**THNSL2, Threonine synthase-like 2, Homo sapiens**

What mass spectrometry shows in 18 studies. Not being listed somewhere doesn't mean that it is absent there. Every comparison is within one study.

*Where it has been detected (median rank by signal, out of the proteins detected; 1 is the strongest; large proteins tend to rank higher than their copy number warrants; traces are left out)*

- mammary xenograft tumor (Homo sapiens with Mus musculus) | no. 3200 of 8100 (1 study)
- liver | no. 2800 of 6100 (3 studies, 2800 to 3500)
- hepatocytes | no. 2400 of 4100 (1 study)
- kidney tubulointerstitium | no. 3600 of 6800 (1 study)
- nasal epithelium ALI culture | no. 2900 of 4300 (1 study)
- nasal epithelium ALI culture (Homo sapiens with Severe acute respiratory syndrome coronavirus 2) | no. 2900 of 4300 (1 study)
- liver spheroids | no. 3700 of 5900 (1 study)
- articular chondrocytes | no. 4700 of 7200 (1 study)
- skin tumor | no. 4500 of 6500 (1 study)

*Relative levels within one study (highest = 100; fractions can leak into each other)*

- MCF7 cells 100, HCC70 cells 92, HCC1937 cells 77, LCC2 cells 55, down to SK-BR-3 cells 25
- HCC1419 cells 100, MCF7 cells 78, T47D cells 70, HCC1143 cells 67, down to CAL-51 cells 27

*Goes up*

- human HAP1 cells | NUP58 hypomorphic mutant clones vs empty vector control, both early passage | 6.3-fold (n=3)
- human NCI-H1944 lung adenocarcinoma cells | IFN-γ (48 h) vs no IFN-γ, both with PTP4A1 siRNA | 1.6-fold (n=3)
- human PANC-1 pancreatic cancer cells | RMC-7977 (168 h) vs DMSO | 2.6-fold (n=3)

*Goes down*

- surgically resected breast tissue from patients with triple-negative breast cancer | triple-negative breast tumor vs matched adjacent non-tumor tissue | 2.2-fold (n=9)
- immune cell-depleted cell pellets (tumor, hepatocyte and stromal cells) from liver tissue of patients with hepatocellular carcinoma | hepatocellular carcinoma tumor vs adjacent non-tumorous liver | 4.2-fold (n=29)
- early-stage non-small cell lung cancer tumours | large cell neuroendocrine carcinoma vs adenocarcinoma | 1.4-fold (n=10)

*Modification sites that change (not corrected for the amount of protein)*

- S483 phosphorylation (Q86YJ6): human NCI-H358 lung cancer cells | MRTX1257 (72 h) vs DMSO | 1.7-fold higher (n=4)